Title: Liver proteome of captive adult male grey mouse lemurs (Microcebus murinus) in winter (1 to 317 of 4760)

Liver biopsies were taken from adult male grey mouse lemurs, small Malagasy primates, kept in captivity under artificial day lengths that reproduce their seasonal cycle. Animals were sampled in early winter, when they build up fat reserves, and in late winter, when they draw on those reserves and become less tolerant of glucose. This page combines both seasons to show which proteins dominate the lemur liver.

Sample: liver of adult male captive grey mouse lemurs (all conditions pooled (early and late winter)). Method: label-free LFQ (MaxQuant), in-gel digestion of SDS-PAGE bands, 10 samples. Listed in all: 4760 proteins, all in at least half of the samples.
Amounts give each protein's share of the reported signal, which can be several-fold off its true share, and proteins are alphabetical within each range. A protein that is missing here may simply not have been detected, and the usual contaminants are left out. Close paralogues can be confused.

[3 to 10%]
* XP_012606934.1 – carbamoyl-phosphate synthase [ammonia], mitochondrial
* XP_012624410.1 – fructose-bisphosphate aldolase B
* XP_012642085.1 – hemoglobin subunit beta

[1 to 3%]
* XP_012593872.1 – alcohol dehydrogenase 1C
* XP_012600293.1 – serum albumin
* XP_020139159.1 – cytosolic 10-formyltetrahydrofolate dehydrogenase-like

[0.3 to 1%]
* XP_012592076.1 – arginase-1
* XP_012593221.2 – hemoglobin subunit alpha-1
* XP_012599398.1 – aspartate aminotransferase, mitochondrial
* XP_012604081.1 – glycogen debranching enzyme
* XP_012605183.1 – regucalcin
* XP_012609584.2 – ferritin light chain
* XP_012609975.1 – argininosuccinate synthase
* XP_012610372.1 – peptidyl-prolyl cis-trans isomerase A
* XP_012610868.1 – catalase
* XP_012611929.1 – phosphatidylethanolamine-binding protein 1
* XP_012613050.1 – pyruvate carboxylase, mitochondrial isoform X4
* XP_012613445.1 – glycogen phosphorylase, liver form
* XP_012614520.1 – malate dehydrogenase, mitochondrial
* XP_012615900.1 – triosephosphate isomerase
* XP_012615924.1 – glyceraldehyde-3-phosphate dehydrogenase
* XP_012617316.1 – hydroxymethylglutaryl-CoA synthase, mitochondrial
* XP_012617451.1 – ribonuclease UK114
* XP_012620561.1 – peroxiredoxin-6
* XP_012622227.2 – betaine--homocysteine S-methyltransferase 1
* XP_012622286.1 – serotransferrin-like
* XP_012625848.1 – clathrin heavy chain 1 isoform X4
* XP_012627045.1 – transketolase isoform X1
* XP_012627352.1 – 78 kDa glucose-regulated protein
* XP_012628618.1 – glycine N-methyltransferase
* XP_012629141.1 – apolipoprotein A-I
* XP_012629515.1 – 17-beta-hydroxysteroid dehydrogenase 13
* XP_012629799.1 – fatty acid-binding protein, liver
* XP_012631469.1 – peroxiredoxin-1
* XP_012633775.1 – triokinase/FMN cyclase
* XP_012633825.1 – aldehyde dehydrogenase, mitochondrial
* XP_012636377.1 – superoxide dismutase
* XP_012636669.1 – cytochrome b5
* XP_012643491.1 – glutamate dehydrogenase 1, mitochondrial
* XP_012644887.1 – protein disulfide-isomerase
* XP_020136641.1 – fatty acid synthase
* XP_020141592.1 – sorbitol dehydrogenase-like
* XP_020141741.1 – sorbitol dehydrogenase-like

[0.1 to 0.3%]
* XP_012591499.1 – 40S ribosomal protein S15a
* XP_012592098.1 – 40S ribosomal protein S12
* XP_012592134.1 – ornithine carbamoyltransferase, mitochondrial
* XP_012593800.1 – ras GTPase-activating-like protein IQGAP2 isoform X2
* XP_012593871.1 – alcohol dehydrogenase class-3 isoform X2
* XP_012593874.2 – alcohol dehydrogenase 4
* XP_012594607.1 – thioredoxin-dependent peroxide reductase, mitochondrial
* XP_012594823.1 – electron transfer flavoprotein subunit alpha, mitochondrial
* XP_012595563.1 – ATP synthase subunit d, mitochondrial
* XP_012596668.2 – prostaglandin-E(2) 9-reductase-like
* XP_012597254.1 – methylmalonate-semialdehyde dehydrogenase [acylating], mitochondrial
* XP_012598163.1 – 3-oxo-5-beta-steroid 4-dehydrogenase
* XP_012599016.1 – nucleoside diphosphate kinase 3 isoform X1
* XP_012600359.2 – 40S ribosomal protein S3
* XP_012602325.1 – lactoylglutathione lyase
* XP_012602439.1 – enoyl-CoA hydratase, mitochondrial
* XP_012602463.1 – ATP synthase subunit O, mitochondrial
* XP_012603035.1 – uricase
* XP_012603657.2 – fructose-1,6-bisphosphatase 1
* XP_012604424.1 – stress-70 protein, mitochondrial
* XP_012604763.1 – glutathione S-transferase theta-3
* XP_012604780.1 – D-dopachrome decarboxylase
* XP_012605856.1 – apoptosis-inducing factor 1, mitochondrial isoform X1
* XP_012605965.2 – 60S ribosomal protein L11
* XP_012607054.1 – glutathione S-transferase Mu 2
* XP_012607056.1 – glutathione S-transferase Mu 3
* XP_012607083.2 – ATP synthase F(0) complex subunit B1, mitochondrial isoform X1
* XP_012607565.2 – isocitrate dehydrogenase
* XP_012607652.1 – fumarylacetoacetase
* XP_012609510.1 – amine oxidase [flavin-containing] B
* XP_012609526.2 – delta-1-pyrroline-5-carboxylate dehydrogenase, mitochondrial
* XP_012609718.1 – trans-1,2-dihydrobenzene-1,2-diol dehydrogenase
* XP_012609758.1 – 40S ribosomal protein S11
* XP_012610148.1 – adenosylhomocysteinase isoform X2
* XP_012610797.1 – phosphoglycerate kinase 1
* XP_012611075.1 – vigilin isoform X2
* XP_012611426.1 – phosphoenolpyruvate carboxykinase
* XP_012611515.1 – dehydrogenase/reductase SDR family member 4
* XP_012612573.1 – calcium-binding mitochondrial carrier protein Aralar2 isoform X2
* XP_012612853.1 – glutathione S-transferase P
* XP_012613893.2 – N-acetylmuramoyl-L-alanine amidase
* XP_012613919.1 – 40S ribosomal protein S19
* XP_012614163.1 – peptidyl-prolyl cis-trans isomerase B
* XP_012615109.2 – superoxide dismutase
* XP_012615206.1 – acyl-CoA synthetase short-chain family member 3, mitochondrial isoform X1
* XP_012617437.1 – glycerol-3-phosphate dehydrogenase
* XP_012617540.1 – histidine triad nucleotide-binding protein 1
* XP_012617616.1 – voltage-dependent anion-selective channel protein 1
* XP_012617953.1 – S-adenosylmethionine synthase isoform X1
* XP_012618144.1 – phenazine biosynthesis-like domain-containing protein isoform X2
* XP_012618554.1 – succinate dehydrogenase [ubiquinone] iron-sulfur subunit, mitochondrial
* XP_012618623.1 – 40S ribosomal protein S7
* XP_012618668.1 – keratin, type II cytoskeletal 8
* XP_012619546.1 – argininosuccinate lyase
* XP_012619779.1 – sulfotransferase 1A1-like isoform X1
* XP_012619852.1 – cytoplasmic aconitate hydratase
* XP_012620122.1 – cytochrome c oxidase subunit 4 isoform 1, mitochondrial
* XP_012620360.1 – malate dehydrogenase, cytoplasmic
* XP_012620361.1 – UTP--glucose-1-phosphate uridylyltransferase isoform X1
* XP_012621199.1 – ATP-citrate synthase isoform X1
* XP_012621394.1 – 60S ribosomal protein L23
* XP_012622112.1 – protein disulfide-isomerase A3
* XP_012622155.1 – sorbitol dehydrogenase-like isoform X1
* XP_012623039.1 – selenium-binding protein 1
* XP_012623161.2 – phosphoglycerate mutase 1
* XP_012623629.1 – aspartate aminotransferase, cytoplasmic
* XP_012624509.1 – aldehyde dehydrogenase X, mitochondrial
* XP_012624560.1 – glyoxylate reductase/hydroxypyruvate reductase
* XP_012624751.1 – elongation factor 2
* XP_012624955.1 – transaldolase isoform X1
* XP_012624966.1 – 60S acidic ribosomal protein P2
* XP_012625341.1 – 3-ketoacyl-CoA thiolase, mitochondrial isoform X1
* XP_012625527.1 – transitional endoplasmic reticulum ATPase
* XP_012626291.1 – 40S ribosomal protein S9
* XP_012626346.1 – retinal dehydrogenase 1
* XP_012626347.1 – retinal dehydrogenase 1-like
* XP_012626720.1 – glutathione peroxidase 1
* XP_012627236.1 – NADH dehydrogenase [ubiquinone] 1 alpha subcomplex subunit 8
* XP_012628786.1 – cytochrome c, somatic
* XP_012629178.1 – acetyl-CoA acetyltransferase, mitochondrial
* XP_012629696.1 – carbonic anhydrase 2
* XP_012630089.1 – 40S ribosomal protein S16
* XP_012630577.1 – glucose-6-phosphate isomerase
* XP_012631472.1 – alcohol dehydrogenase
* XP_012631731.1 – non-specific lipid-transfer protein
* XP_012632034.1 – catechol O-methyltransferase
* XP_012632209.1 – eukaryotic translation initiation factor 5A-1 isoform X1
* XP_012632442.1 – 60 kDa heat shock protein, mitochondrial
* XP_012632688.1 – L-xylulose reductase
* XP_012633283.1 – ubiquitin-40S ribosomal protein S27a
* XP_012633396.1 – peroxiredoxin-5, mitochondrial
* XP_012633606.1 – cofilin-1 isoform X2
* XP_012633715.1 – ferritin heavy chain
* XP_012634492.2 – elongation factor 1-alpha 1
* XP_012635303.2 – nucleoside diphosphate kinase B
* XP_012636128.1 – 40S ribosomal protein S13
* XP_012638014.1 – transthyretin
* XP_012638136.1 – S-formylglutathione hydrolase
* XP_012638451.1 – annexin A2
* XP_012639333.1 – mitochondrial pyruvate carrier 2
* XP_012639716.1 – dihydropyrimidinase
* XP_012640393.1 – long-chain-fatty-acid--CoA ligase 1 isoform X1
* XP_012640975.1 – 1,4-alpha-glucan-branching enzyme
* XP_012640989.1 – electron transfer flavoprotein subunit beta
* XP_012641397.1 – estrogen sulfotransferase isoform X1
* XP_012642412.1 – cytochrome c oxidase subunit 5B, mitochondrial
* XP_012642489.1 – myosin-9
* XP_012642579.1 – 3-mercaptopyruvate sulfurtransferase isoform X1
* XP_012643152.1 – aflatoxin B1 aldehyde reductase member 3
* XP_012643609.1 – trifunctional enzyme subunit alpha, mitochondrial
* XP_012643611.2 – trifunctional enzyme subunit beta, mitochondrial
* XP_012643926.1 – aldose 1-epimerase
* XP_012644960.1 – thymidine phosphorylase
* XP_012645336.1 – heat shock cognate 71 kDa protein
* XP_012645892.1 – calreticulin
* XP_012646467.1 – 40S ribosomal protein S14
* XP_012646590.1 – carboxymethylenebutenolidase homolog
* XP_012646834.1 – 40S ribosomal protein S18 isoform X1
* XP_012646927.1 – alpha-enolase isoform X1
* XP_012646959.1 – protein deglycase DJ-1
* XP_020136396.1 – 60S ribosomal protein L27
* XP_020138151.1 – liver carboxylesterase 1-like
* XP_020138941.1 – flavin reductase (NADPH)
* XP_020139409.1 – complement C3 isoform X4
* XP_020140447.1 – peroxisomal acyl-coenzyme A oxidase 1-like
* XP_020140841.1 – fatty acid synthase-like, partial
* XP_020141163.1 – phosphoglucomutase-1, partial
* XP_020141706.1 – C-1-tetrahydrofolate synthase, cytoplasmic, partial
* XP_020142138.1 – L-lactate dehydrogenase A chain isoform X1
* XP_020142172.1 – peroxisomal bifunctional enzyme
* XP_020142728.1 – glutathione S-transferase A2-like
* XP_020142730.1 – glutathione S-transferase A3-like
* XP_020143233.1 – alpha-2-macroglobulin-like
* XP_020143303.1 – aconitate hydratase, mitochondrial
* XP_020143340.1 – alpha-2-macroglobulin-like
* XP_020143479.1 – endoplasmin
* XP_020143644.1 – collagen alpha-3(VI) chain
* XP_020144509.1 – cystathionine gamma-lyase
* XP_020145085.1 – 60S ribosomal protein L12
* XP_020145143.1 – sarcosine dehydrogenase, mitochondrial
* XP_020145626.1 – succinate dehydrogenase [ubiquinone] flavoprotein subunit, mitochondrial isoform X3

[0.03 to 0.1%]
* XP_012590917.1 – cytochrome c oxidase subunit 5A, mitochondrial
* XP_012590964.1 – alpha-aminoadipic semialdehyde dehydrogenase
* XP_012591146.1 – 60S ribosomal protein L18a
* XP_012591432.1 – uridine phosphorylase 1 isoform X1
* XP_012592164.1 – prostaglandin reductase 1
* XP_012592576.1 – adenine phosphoribosyltransferase
* XP_012592986.1 – cytosol aminopeptidase
* XP_012593219.1 – hemoglobin subunit zeta
* XP_012593222.2 – hemoglobin subunit alpha-1-like
* XP_012593230.1 – GTP:AMP phosphotransferase AK3, mitochondrial isoform X1
* XP_012593843.2 – ATP synthase subunit alpha, mitochondrial
* XP_012593860.2 – microsomal triglyceride transfer protein large subunit
* XP_012594085.1 – alpha-1-antitrypsin
* XP_012594313.1 – NADH-ubiquinone oxidoreductase 75 kDa subunit, mitochondrial
* XP_012594525.1 – aldehyde oxidase isoform X1
* XP_012594834.1 – membrane-associated progesterone receptor component 1
* XP_012595104.1 – ester hydrolase C11orf54 homolog isoform X1
* XP_012595837.1 – NAD(P) transhydrogenase, mitochondrial isoform X1
* XP_012596067.1 – 60S ribosomal protein L23a
* XP_012596181.1 – peroxisomal sarcosine oxidase
* XP_012596573.1 – complement C4-A
* XP_012596880.1 – NADH dehydrogenase [ubiquinone] 1 alpha subcomplex subunit 13
* XP_012597284.1 – NADH dehydrogenase [ubiquinone] 1 alpha subcomplex subunit 6
* XP_012597460.1 – histone H2B type 2-F-like
* XP_012597989.1 – haptoglobin
* XP_012598550.1 – omega-amidase NIT2 isoform X2
* XP_012599000.1 – 40S ribosomal protein S2
* XP_012599015.1 – NADH dehydrogenase [ubiquinone] 1 beta subcomplex subunit 10
* XP_012600219.1 – ADP/ATP translocase 2
* XP_012600754.1 – microsomal glutathione S-transferase 3
* XP_012601764.1 – heat shock protein HSP 90-alpha
* XP_012602086.1 – 3-hydroxyacyl-CoA dehydrogenase type-2
* XP_012602231.1 – 40S ribosomal protein S10
* XP_012602253.1 – 60S ribosomal protein L10a isoform X2
* XP_012604608.1 – coatomer subunit alpha
* XP_012604677.1 – acyl-CoA-binding protein
* XP_012604764.1 – glutathione S-transferase theta-1 isoform X1
* XP_012605150.1 – ubiquitin-like modifier-activating enzyme 1 isoform X1
* XP_012605564.1 – annexin A4 isoform X1
* XP_012606721.1 – heterogeneous nuclear ribonucleoprotein U isoform X1
* XP_012606732.1 – epoxide hydrolase 1
* XP_012606944.1 – long-chain specific acyl-CoA dehydrogenase, mitochondrial
* XP_012609354.1 – 60S ribosomal protein L9
* XP_012609449.1 – UDP-glucose 6-dehydrogenase
* XP_012609569.1 – histone H2B type 2-E
* XP_012609709.1 – 17-beta-hydroxysteroid dehydrogenase 14
* XP_012610674.1 – hydroxyacid oxidase 1
* XP_012611190.1 – serine--pyruvate aminotransferase
* XP_012611837.1 – leucine-rich PPR motif-containing protein, mitochondrial
* XP_012611842.1 – 3-ketoacyl-CoA thiolase, peroxisomal isoform X2
* XP_012612039.1 – cytochrome c oxidase subunit 6A1, mitochondrial
* XP_012612550.1 – cytochrome c oxidase subunit NDUFA4
* XP_012612560.1 – 40S ribosomal protein S3a
* XP_012613516.1 – 40S ribosomal protein S5
* XP_012613622.1 – 60S ribosomal protein L10 isoform X1
* XP_012615469.1 – alanine aminotransferase 1
* XP_012615530.1 – 5-oxoprolinase isoform X1
* XP_012615552.1 – cytochrome c1, heme protein, mitochondrial
* XP_012615790.1 – exportin-2
* XP_012615864.1 – prohibitin-2
* XP_012617351.1 – dimethylaniline monooxygenase
* XP_012617446.1 – 60S ribosomal protein L30
* XP_012617612.1 – cytochrome b-c1 complex subunit 8
* XP_012617926.1 – peptidyl-prolyl cis-trans isomerase F, mitochondrial
* XP_012618500.1 – agmatinase, mitochondrial isoform X1
* XP_012618654.1 – 2,4-dienoyl-CoA reductase, mitochondrial
* XP_012618691.1 – keratin, type I cytoskeletal 18
* XP_012618701.1 – 40S ribosomal protein S17
* XP_012618774.2 – isocitrate dehydrogenase
* XP_012618962.2 – very long-chain acyl-CoA synthetase
* XP_012619318.1 – protein NipSnap homolog 1
* XP_012619762.1 – fructose-bisphosphate aldolase A isoform X1
* XP_012621268.1 – keratin, type I cytoskeletal 20
* XP_012621708.1 – hydroxyacyl-coenzyme A dehydrogenase, mitochondrial isoform X3
* XP_012621904.1 – GTP cyclohydrolase 1 feedback regulatory protein
* XP_012622482.1 – GTP-binding nuclear protein Ran isoform X1
* XP_012623621.1 – protein disulfide-isomerase A4 isoform X1
* XP_012625355.1 – 60S ribosomal protein L17
* XP_012625438.1 – histidine triad nucleotide-binding protein 2, mitochondrial isoform X1
* XP_012626642.1 – cytochrome b-c1 complex subunit 1, mitochondrial
* XP_012626930.1 – aminoacylase-1 isoform X1
* XP_012626944.1 – protein ABHD14B
* XP_012627917.1 – alanine--tRNA ligase, cytoplasmic
* XP_012627953.1 – probable D-lactate dehydrogenase, mitochondrial
* XP_012628136.1 – phenylalanine-4-hydroxylase
* XP_012628795.1 – heterogeneous nuclear ribonucleoproteins A2/B1 isoform X1
* XP_012629018.1 – hypoxia up-regulated protein 1 isoform X1
* XP_012629030.1 – 40S ribosomal protein S25
* XP_012629071.1 – ATP synthase subunit g, mitochondrial
* XP_012629714.1 – succinate--CoA ligase
* XP_012630151.1 – delta(3,5)-Delta(2,4)-dienoyl-CoA isomerase, mitochondrial isoform X1
* XP_012630162.1 – alpha-actinin-4 isoform X2
* XP_012630662.1 – cytochrome b-c1 complex subunit Rieske, mitochondrial
* XP_012630741.1 – NADH dehydrogenase [ubiquinone] 1 alpha subcomplex subunit 12
* XP_012630826.1 – L-gulonolactone oxidase
* XP_012631281.1 – microsomal glutathione S-transferase 1
* XP_012631332.2 – putative hydroxypyruvate isomerase
* XP_012632446.1 – 10 kDa heat shock protein, mitochondrial isoform X1
* XP_012632557.1 – very long-chain specific acyl-CoA dehydrogenase, mitochondrial isoform X4
* XP_012633693.1 – elongation factor 1-gamma
* XP_012635519.2 – formimidoyltransferase-cyclodeaminase
* XP_012635749.1 – D-beta-hydroxybutyrate dehydrogenase, mitochondrial
* XP_012636123.1 – acetyl-CoA carboxylase 1
* XP_012637725.2 – 4-hydroxyphenylpyruvate dioxygenase
* XP_012638183.1 – translationally-controlled tumor protein
* XP_012638384.1 – carbonyl reductase
* XP_012639046.1 – electron transfer flavoprotein-ubiquinone oxidoreductase, mitochondrial
* XP_012639426.1 – 60S ribosomal protein L27a
* XP_012639828.1 – 40S ribosomal protein S23
* XP_012640198.1 – 60S ribosomal protein L13
* XP_012640923.1 – glycogen [starch] synthase, liver
* XP_012643412.1 – cystathionine gamma-lyase
* XP_012643735.1 – glucokinase regulatory protein
* XP_012644577.1 – staphylococcal nuclease domain-containing protein 1 isoform X2
* XP_012644885.1 – rho GDP-dissociation inhibitor 1
* XP_012645159.1 – prohibitin
* XP_012645585.1 – cytochrome b-c1 complex subunit 2, mitochondrial
* XP_012645935.1 – peroxiredoxin-2
* XP_012646466.1 – dihydropyrimidine dehydrogenase
* XP_012646897.1 – bifunctional glutamate/proline--tRNA ligase isoform X2
* XP_012647006.1 – 60S ribosomal protein L22
* XP_020135939.1 – 60S ribosomal protein L7
* XP_020136565.1 – nucleoside diphosphate kinase B isoform X2
* XP_020137428.1 – peroxisomal acyl-coenzyme A oxidase 3
* XP_020139763.1 – aldo-keto reductase family 1 member C3 homolog isoform X2
* XP_020140176.1 – receptor of activated protein C kinase 1
* XP_020140303.1 – collagen alpha-2(VI) chain
* XP_020140357.1 – collagen alpha-1(VI) chain
* XP_020141943.1 – neuroblast differentiation-associated protein AHNAK
* XP_020142591.1 – heat shock protein HSP 90-beta
* XP_020145339.1 – alpha-aminoadipic semialdehyde synthase, mitochondrial
* XP_020145706.1 – dimethylglycine dehydrogenase, mitochondrial isoform X1
* XP_020145795.1 – peroxisomal multifunctional enzyme type 2

Values are each protein's share of the total protein signal, not absolute amounts. Urea-cycle and nitrogen-handling enzymes rank near the top, including carbamoyl-phosphate synthase, argininosuccinate synthase, arginase-1 and glutamate dehydrogenase. So do enzymes of fructose and glycogen metabolism such as aldolase B, triokinase, sorbitol dehydrogenase and liver glycogen phosphorylase, as expected for hepatocytes. Hemoglobin, albumin and transferrin are also prominent, and the hemoglobin is partly explained by the large volume of blood the liver holds.